**Danio rerio ube2r2, E2 ubiquitin-conjugating enzyme**

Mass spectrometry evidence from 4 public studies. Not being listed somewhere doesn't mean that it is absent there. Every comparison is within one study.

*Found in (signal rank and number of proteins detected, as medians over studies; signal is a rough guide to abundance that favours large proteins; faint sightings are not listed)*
- sperm: rank 1400 of 4700 (1 study)
- liver: rank 1900 of 5200 (1 study)
- PAC2 cells: rank 3600 of 6400 (1 study)
- atrium: rank 3500 of 5300 (1 study)

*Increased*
- zebrafish PAC2 embryonic cell line cultured cells | day 28 (late stationary phase) vs day 4 (early exponential phase) | 2.1-fold (n=3)
- zebrafish PAC2 embryonic cell line cultured cells | day 18 (early stationary phase) vs day 7 (mid-exponential phase) | 2.2-fold (n=3)